**Homo sapiens CARM1, Histone-arginine methyltransferase CARM1 (entries 1 to 275 of 827)**

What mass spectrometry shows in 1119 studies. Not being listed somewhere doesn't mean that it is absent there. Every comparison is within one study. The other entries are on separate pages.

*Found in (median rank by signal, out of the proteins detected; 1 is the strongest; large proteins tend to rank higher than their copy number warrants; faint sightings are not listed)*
* SK-MEL-147 cells [no. 380 of 8000 (1 study)]
* reticulocytes [no. 200 of 1200 (1 study)]
* BLM cells [no. 540 of 7700 (1 study)]
* imBMEP-A cells [no. 420 of 3500 (1 study)]
* LP-1 cells [no. 650 of 8100 (1 study)]
* lung microvascular endothelial cells [no. 510 of 4600 (1 study)]
* Mast97 cells [no. 800 of 8700 (1 study)]
* bone marrow reticulocytes [no. 360 of 1700 (1 study)]
* iPSC-derived dopaminergic neurons [no. 810 of 8800 (1 study)]
* iPSC-derived neural stem cells (Homo sapiens with Zika virus) [no. 340 of 1500 (1 study)]
* colon cancer cells [no. 740 of 6100 (1 study)]
* osteosarcoma cells [no. 810 of 7100 (1 study)]
* PC-3 and PC-3M cells [no. 500 of 2600 (1 study)]
* H9 embryonic stem cells [no. 670 of 4600 (1 study)]
* HEK293 Flp-In cells [no. 910 of 8400 (1 study)]
* UT-7 cells [no. 760 of 5900 (1 study)]
* U1 cells (Homo sapiens with Human immunodeficiency virus 1) [no. 800 of 6400 (1 study)]
* A2780 cells [no. 860 of 7300 (3 studies, 830 to 2100)]
* iPSC-derived neural stem cells (Homo sapiens with Dengue virus) [no. 390 of 1500 (1 study)]
* NCI-H1975 cells [no. 740 of 5500 (2 studies, 240 to 1200)]
* KCNR cells [no. 940 of 8700 (1 study)]
* PSN1 cells [no. 950 of 8900 (1 study)]
* HCT-15 cells [no. 750 of 5400 (1 study)]
* stem cell-derived cerebral organoids [no. 760 of 5600 (1 study)]
* OPM-2 cells [no. 930 of 8100 (1 study)]
* MAST109 cells [no. 980 of 8700 (1 study)]
* OVSAHO cells [no. 790 of 5000 (1 study)]
* JeKo-1 cells [no. 830 of 5500 (1 study)]
* IMR-90 cells [no. 970 of 7500 (1 study)]
* LS180 cells [no. 1200 of 11000 (1 study)]
* BxPC-3 cells [no. 660 of 3400 (2 studies)]
* iPSC-derived neural stem cells [no. 460 of 1500 (1 study)]
* SCaBER cells [no. 870 of 5400 (1 study)]
* endothelial cells [no. 780 of 4300 (1 study)]
* lymphoma cell lines [no. 1100 of 9100 (1 study)]
* red blood cells [no. 330 of 760 (5 studies, 280 to 510)]
* Hs 578T cells [no. 910 of 5600 (2 studies, 560 to 1300)]
* brain endothelial cells [no. 1100 of 8500 (1 study)]
* telencephalic organoids [no. 960 of 5900 (1 study)]
* lung endothelial cells [no. 1200 of 8500 (1 study)]
* iPSC-derived neuronal cells [no. 1100 of 7600 (1 study)]
* blood [no. 740 of 3400 (1 study)]
* cervical squamous cell carcinoma cells [no. 1000 of 6300 (1 study)]
* liver sinusoidal endothelial cells [no. 1100 of 6800 (1 study)]
* cerebral organoids [no. 1000 of 5700 (8 studies, middle half 870 to 1600)]
* T2 cells [no. 910 of 4700 (1 study)]
* bone marrow stromal stem cells [no. 810 of 3700 (1 study)]
* SW1463 cells [no. 1200 of 8600 (1 study)]
* trophectoderm-like cells [no. 1300 of 8600 (1 study)]
* double-positive cells [no. 1000 of 5800 (1 study)]
* OV81.2 cells [no. 1200 of 7200 (1 study)]
* cultured cancer cells [no. 1300 of 8300 (1 study)]
* cardiac endothelial cells [no. 1300 of 8400 (1 study)]
* iPSC-derived midbrain dopaminergic neurons [no. 1100 of 6800 (2 studies, 230 to 2100)]
* liver endothelial cells [no. 1300 of 8400 (1 study)]
* CHME3 cells [no. 860 of 3800 (1 study)]
* neurons [no. 1100 of 5800 (1 study)]
* induced pluripotent stem cells [no. 1200 of 7000 (20 studies, middle half 1000 to 1600)]
* blood outgrowth endothelial cells [no. 1300 of 8300 (1 study)]
* Flp-In 293 cells [no. 1200 of 7700 (1 study)]
* NT2-D1 cells [no. 990 of 4800 (1 study)]
* GSC456 glioblastoma stem cells [no. 1200 of 7000 (1 study)]
* HFFF2 cells [no. 1200 of 6700 (1 study)]
* kidney endothelial cells [no. 1300 of 8500 (1 study)]
* induced neurons [no. 1100 of 5900 (5 studies, 89 to 1400)]
* iPSC-derived cardiomyocyte differentiation culture [no. 950 of 4400 (1 study)]
* LS1034 cells [no. 1300 of 7900 (1 study)]
* SUM159PT cells [no. 1100 of 5600 (5 studies, 900 to 2100)]
* HEK293A cells [no. 980 of 4400 (1 study)]
* hepatic progenitor cells [no. 860 of 3400 (1 study)]
* MD55A3 cells [no. 1300 of 7700 (1 study)]
* H1299 cells [no. 1300 of 7300 (3 studies, 910 to 2100)]
* HUVEC [no. 1200 of 6300 (6 studies, 1100 to 1800)]
* QBI-293 cells [no. 1200 of 7000 (1 study)]
* neural progenitor cells [no. 1200 of 6500 (4 studies, 840 to 1400)]
* intervertebral disc (Homo sapiens with Mycobacterium tuberculosis) [no. 560 of 1400 (1 study)]
* IGROV1 cells [no. 1100 of 5200 (1 study)]
* OVCAR-8 cells [no. 1200 of 6000 (3 studies, 390 to 2900)]
* A1847 cells [no. 1000 of 4400 (1 study)]
* embryonic stem cells [no. 1300 of 7100 (6 studies, 630 to 1500)]
* SK-OV-3 cells [no. 1100 of 4800 (3 studies, 920 to 1300)]
* RKO cells [no. 1100 of 5600 (8 studies, middle half 1000 to 1600)]
* iPSC-derived neurons [no. 1300 of 6800 (6 studies, 930 to 3200)]
* iPSC-derived midbrain progenitor cells [no. 1300 of 6700 (1 study)]
* osteoblasts [no. 1300 of 7100 (1 study)]
* kidney tubular epithelial cells [no. 1500 of 9200 (1 study)]
* mammary epithelial and breast cancer cell lines [no. 1000 of 4300 (1 study)]
* MIA PaCa-2 cells [no. 1100 of 5200 (12 studies, middle half 1100 to 1300)]
* umbilical vein endothelial cells [no. 1200 of 5600 (4 studies, 390 to 1600)]
* SW1990 cells [no. 1300 of 7000 (1 study)]
* A375 cells [no. 1200 of 5800 (15 studies, middle half 1000 to 1400)]
* intestine [no. 820 of 2600 (1 study)]
* giant cell tumor of bone cells [no. 1400 of 7000 (1 study)]
* NT2 cells [no. 1300 of 6100 (2 studies, 990 to 1500)]
* RC-K8 cells [no. 1400 of 7800 (1 study)]
* BT-474 cells [no. 1200 of 5800 (4 studies, 580 to 2000)]
* brainstem organoids [no. 890 of 3000 (1 study)]
* neural stem cells [no. 1500 of 8400 (2 studies, 1300 to 1700)]
* HAP1 cells [no. 1400 of 7000 (12 studies, middle half 1200 to 1500)]
* ChiPS4 cells [no. 1000 of 3900 (1 study)]
* skin organoid epidermis [no. 1400 of 7100 (1 study)]
* patient-derived tumoroids [no. 1300 of 6600 (1 study)]
* iPSC-derived astrocytes (Homo sapiens with JC polyomavirus) [no. 1400 of 7600 (1 study)]
* skeletal muscle myotubes [no. 970 of 3400 (2 studies, 600 to 1300)]
* LUHMES cells [no. 1100 of 4700 (2 studies, 690 to 1600)]
* iPSC-derived endothelial cells [no. 1400 of 6700 (1 study)]
* ovarian clear cell carcinoma cells [no. 1300 of 6100 (1 study)]
* ES-2 cells [no. 1200 of 4800 (1 study)]
* EA.hy926 cells [no. 1500 of 7900 (2 studies, 1400 to 1600)]
* MEG-01 cells [no. 1400 of 7300 (2 studies, 800 to 2100)]
* KM12C cells [no. 1400 of 6800 (1 study)]
* mesangial cells [no. 1400 of 6800 (1 study)]
* PC-3 cells [no. 1300 of 5800 (10 studies, middle half 1200 to 1600)]
* SCC-25 cells [no. 970 of 3300 (1 study)]
* Ramos cells [no. 1100 of 4500 (5 studies, 1100 to 1500)]
* K562 cells [no. 1300 of 5900 (23 studies, middle half 1000 to 1800)]
* BJ-5ta cells [no. 1400 of 6400 (1 study)]
* limbal epithelial stem cells [no. 1100 of 4100 (1 study)]
* lymphoblastoid cells [no. 1000 of 3600 (2 studies)]
* KM12SM cells [no. 1400 of 6700 (1 study)]
* MCF7 and T47D cells [no. 1500 of 7400 (1 study)]
* pancreatic stellate cells [no. 1100 of 4200 (1 study)]
* SNU-C5 cells (Homo sapiens with Escherichia coli) [no. 1700 of 9100 (1 study)]
* mature monocyte-derived dendritic cells (Homo sapiens with human herpesvirus 1) [no. 1100 of 3800 (1 study)]
* HEK293T cells (Homo sapiens with Severe acute respiratory syndrome coronavirus 2) [no. 1300 of 5200 (1 study)]
* SW620 cells [no. 1400 of 6500 (5 studies, 630 to 1800)]
* BT-549 cells [no. 1300 of 5900 (4 studies, 780 to 1600)]
* jejunal enteroids [no. 1400 of 6700 (1 study)]
* SKOV3-IP1 cells [no. 1400 of 6300 (1 study)]
* MNT-1 cells [no. 1300 of 5800 (2 studies, 1200 to 1500)]
* bone marrow mesenchymal progenitor cells [no. 1000 of 3500 (1 study)]
* dental pulp stem cells [no. 1200 of 4400 (1 study)]
* aortic endothelial cells [no. 1400 of 6100 (2 studies, 1200 to 1600)]
* thrombus [no. 620 of 1200 (1 study)]
* pluripotent stem cells [no. 1300 of 5600 (1 study)]
* MRC-5 cells (Homo sapiens with Simian adenovirus Y25 with Severe acute respiratory syndrome coronavirus 2) [no. 1400 of 5900 (1 study)]
* enteroids [no. 1400 of 6300 (1 study)]
* CD4+ CAR-T cells [no. 1300 of 5100 (1 study)]
* B-ALL cells [no. 770 of 1800 (1 study)]
* RS4;11 cells [no. 1400 of 5800 (1 study)]
* intervertebral disc [no. 670 of 1400 (1 study)]
* pancreatic duct-like organoids [no. 1300 of 5200 (2 studies, 1200 to 1400)]
* Jurkat cells [no. 1400 of 6200 (17 studies, middle half 1300 to 1600)]
* SH-SY5Y cells [no. 1600 of 7500 (13 studies, middle half 1300 to 1800)]
* MDA-MB-415 cells [no. 1200 of 4000 (1 study)]
* internal thoracic artery endothelial cells [no. 1000 of 3000 (1 study)]
* HMy2.C1R cells [no. 1600 of 7700 (1 study)]
* hepatocyte-like cells [no. 1100 of 3300 (1 study)]
* HCT116 cells [no. 1300 of 5300 (33 studies, middle half 1100 to 1600)]
* A431 cells [no. 1600 of 7900 (3 studies, 540 to 2500)]
* bone marrow mesenchymal stem cells [no. 1400 of 5500 (2 studies, 1300 to 1400)]
* HEK293T cells [no. 1300 of 5300 (45 studies, middle half 1100 to 1600)]
* gingival fibroblasts (Homo sapiens with Human alphaherpesvirus 1) [no. 1300 of 5200 (1 study)]
* SNU-C5 cells [no. 1700 of 8000 (1 study)]
* 92-1 cells [no. 1000 of 2900 (1 study)]
* NB1 cells [no. 1700 of 8300 (2 studies, 1500 to 1900)]
* temporal lobe [no. 1100 of 3800 (1 study)]
* endothelial colony forming cells [no. 1700 of 8300 (1 study)]
* UPMD2 cells [no. 1000 of 3200 (1 study)]
* DU145 cells [no. 1500 of 6200 (2 studies)]
* iPSC-derived cardiac cells [no. 1500 of 6800 (1 study)]
* SNU-475 cells [no. 600 of 1000 (1 study)]
* MFM223 and MDA-MB-231 cells [no. 1600 of 6900 (1 study)]
* iPS cells [no. 1200 of 3800 (4 studies, 1000 to 1400)]
* HFFF-TERT fibroblasts [no. 1600 of 6900 (2 studies, 1400 to 1700)]
* SK-MEL-239 cells [no. 1300 of 4700 (1 study)]
* SK-N-BE(2) cells [no. 1500 of 6600 (2 studies, 1500 to 1600)]
* MO3.13 cells [no. 940 of 2400 (2 studies, 850 to 1000)]
* cortical plate [no. 970 of 2600 (1 study)]
* Ewing sarcoma cells [no. 1600 of 7300 (1 study)]
* diffuse intrinsic pontine glioma cells [no. 980 of 2600 (1 study)]
* glioblastoma cells [no. 1500 of 6400 (5 studies, 1100 to 2300)]
* RD cells [no. 1700 of 7700 (2 studies, 1600 to 1700)]
* WPMY-1 cells [no. 1100 of 3100 (1 study)]
* hTERT RPE-1 cells [no. 1600 of 7100 (3 studies, 1500 to 2800)]
* embryoid bodies [no. 1600 of 7200 (1 study)]
* prostate cancer organoids [no. 1600 of 7100 (1 study)]
* Tig120 fibroblasts [no. 1100 of 3500 (1 study)]
* NCI-H1568 cells [no. 1600 of 7200 (1 study)]
* HEK293 cells [no. 1500 of 5900 (48 studies, middle half 1100 to 1900)]
* LM2 cells [no. 1700 of 7400 (1 study)]
* OKF6/TERT1 cells [no. 1300 of 4100 (1 study)]
* MRC-5 cells [no. 1300 of 4700 (2 studies, 1300 to 1400)]
* neuroblastoma cells [no. 1200 of 3800 (1 study)]
* cortical organoids [no. 1400 of 4900 (4 studies, 1000 to 1800)]
* iPSC-derived cortical neurons [no. 1500 of 5500 (2 studies, 1000 to 1900)]
* HFFF-TERT fibroblasts (Homo sapiens with Vaccinia virus) [no. 1600 of 6900 (2 studies, 1500 to 1800)]
* midbrain organoids [no. 1300 of 4400 (2 studies, 990 to 1600)]
* EGI-1 cells [no. 1500 of 5800 (1 study)]
* MCF7-TR cells [no. 1100 of 3100 (1 study)]
* KGN cells [no. 1300 of 4100 (3 studies, 1200 to 1600)]
* hepatic stellate cells [no. 1600 of 6400 (1 study)]
* iPSC-derived neural cells [no. 1800 of 8300 (1 study)]
* 293T cells (Homo sapiens with Severe acute respiratory syndrome coronavirus 2) [no. 1700 of 7600 (1 study)]
* neural stem cell spheroids [no. 1000 of 2600 (1 study)]
* GP2d cells [no. 1600 of 6200 (1 study)]
* NCI-H2030 cells [no. 1500 of 5600 (2 studies, 1100 to 1900)]
* LX-2 cells [no. 1700 of 7300 (2 studies, 1700 to 1800)]
* pancreatic tumor [no. 1800 of 8200 (2 studies, 1700 to 2000)]
* pericytes [no. 1600 of 6500 (1 study)]
* H1792 cells [no. 1100 of 2900 (1 study)]
* skin dermal-epidermal junction [no. 610 of 920 (1 study)]
* skin fibroblasts [no. 1300 of 4100 (9 studies, middle half 960 to 1800)]
* SD-1 cells [no. 1500 of 5700 (1 study)]
* olfactory neuroepithelial cells [no. 1100 of 2900 (1 study)]
* renal proximal tubular epithelial cells [no. 1800 of 7500 (1 study)]
* iPSC-derived macrophages [no. 1400 of 4500 (4 studies, 780 to 2100)]
* ACH-3P cells [no. 1000 of 2600 (1 study)]
* SET-2 cells [no. 1600 of 5900 (1 study)]
* GAMG cells [no. 1700 of 7000 (2 studies, 900 to 2500)]
* A549 cells (Homo sapiens with Influenza B virus) [no. 1500 of 5300 (1 study)]
* renal proximal tubular epithelial cells (Homo sapiens with BK polyomavirus) [no. 1800 of 7500 (1 study)]
* U937 cells [no. 1600 of 5800 (5 studies, 990 to 2600)]
* MEL202 R625G-DEG cells [no. 1800 of 7900 (1 study)]
* UPMM3 cells [no. 1200 of 3200 (1 study)]
* UPMM2 cells [no. 1100 of 3000 (1 study)]
* skeletal muscle fibers [no. 1000 of 2300 (2 studies, 960 to 1000)]
* A549-ACE2 cells [no. 1600 of 5700 (3 studies, 1400 to 2000)]
* TIG-3 cells [no. 1700 of 6700 (1 study)]
* A549-ACE2 cells (Homo sapiens with Severe acute respiratory syndrome coronavirus 2) [no. 1600 of 5700 (3 studies, 1400 to 2300)]
* iPSC-derived microglia [no. 1700 of 6500 (3 studies, 1200 to 2400)]
* SW480 cells [no. 1700 of 6700 (8 studies, middle half 1600 to 1900)]
* mesenchymal stem cells [no. 1700 of 6300 (3 studies, 1600 to 3900)]
* SK-N-BE(2) cells (Homo sapiens with Human alphaherpesvirus 3) [no. 1600 of 5600 (1 study)]
* cancer-associated fibroblasts [no. 1700 of 6700 (2 studies, 1100 to 2400)]
* MDA-MB-468 cells [no. 1600 of 5600 (5 studies, 1300 to 2500)]
* lentoid bodies [no. 2000 of 8700 (1 study)]
* SK-BR-3 cells [no. 1600 of 5600 (3 studies, 1500 to 4000)]
* HMEC-1 cells [no. 1200 of 3300 (1 study)]
* MDA-MB-231-LM2 cells [no. 1600 of 5600 (1 study)]
* LPS141 cells [no. 1800 of 6600 (1 study)]
* hESC-derived organoids [no. 1800 of 7200 (1 study)]
* urothelial cells [no. 1900 of 7500 (1 study)]
* DLD-1 cells [no. 1400 of 4200 (8 studies, middle half 1100 to 1600)]
* Flp-In T-REx 293 cells [no. 2000 of 8300 (1 study)]
* HT-1080 cells [no. 1500 of 5000 (5 studies, 1000 to 2000)]
* 2102Ep cells [no. 1200 of 3200 (1 study)]
* maternal-fetal contact region [no. 760 of 1200 (1 study)]
* synovial fibroblasts [no. 1700 of 6000 (1 study)]
* pluripotent stem cell-derived neurons [no. 1400 of 4100 (1 study)]
* MCF10A cells [no. 1600 of 5600 (9 studies, middle half 1300 to 1900)]
* colorectal adenoma [no. 1600 of 5200 (2 studies, 1500 to 1600)]
* monocyte-derived mature dendritic cells (Homo sapiens with Human alphaherpesvirus 1) [no. 1400 of 3900 (1 study)]
* urothelial cells (Homo sapiens with BK polyomavirus) [no. 1900 of 7500 (1 study)]
* OE33 cells [no. 1500 of 4600 (2 studies, 1200 to 1800)]
* 293T cells [no. 1600 of 5400 (2 studies, 1500 to 1700)]
* coronary artery endothelial cells [no. 1400 of 3900 (4 studies, 1100 to 1600)]
* pancreatic cancer cells [no. 1800 of 7000 (2 studies, 800 to 2900)]
* KYSE-270 cells [no. 2000 of 8300 (1 study)]
* medulloblastoma tumor [no. 2000 of 8300 (1 study)]
* EOL-1 cells [no. 1700 of 5900 (1 study)]
* meibomian gland carcinoma cells [no. 1400 of 3800 (1 study)]
* MCF-7 cells [no. 1600 of 5200 (26 studies, middle half 1300 to 1800)]
* bone marrow mesenchymal stromal cells [no. 1500 of 4800 (2 studies, 1500 to 1600)]
* pancreatic neuroendocrine neoplasm [no. 1800 of 7000 (1 study)]
* SaOS-2 cells [no. 1800 of 7000 (1 study)]
* RCC4 cells [no. 1800 of 6300 (1 study)]
* organotypic epidermis [no. 1800 of 6700 (1 study)]
* macrophages [no. 1300 of 3600 (2 studies, 630 to 2000)]
* N/TERT keratinocytes [no. 1500 of 4700 (1 study)]
* DKFZ-BT40 cells [no. 1700 of 5600 (1 study)]
* AMO-1 cells [no. 1600 of 5300 (1 study)]
* placenta barrier model [no. 1900 of 7000 (1 study)]
* MV4-11 cells [no. 1800 of 6300 (6 studies, 1500 to 2000)]
* A549 cells (Homo sapiens with Influenza A virus) [no. 1900 of 7100 (4 studies, 1300 to 2700)]
* embryo [no. 770 of 1200 (1 study)]
* cholangiocytes [no. 1900 of 7500 (1 study)]
* circulating osteoprogenitor cells [no. 1200 of 2900 (1 study)]
* foreskin fibroblasts [no. 1200 of 3000 (3 studies, 1200 to 1900)]
* fibroblasts [no. 1700 of 5700 (6 studies, 920 to 3000)]
* KBM-7 cells [no. 2000 of 7500 (1 study)]
* PEER cells [no. 1300 of 3400 (1 study)]
* LS174T cells [no. 1600 of 4700 (2 studies)]
* iPSC-derived cardiomyocytes [no. 1800 of 6100 (6 studies, 980 to 3100)]
* amnion [no. 1000 of 2100 (1 study)]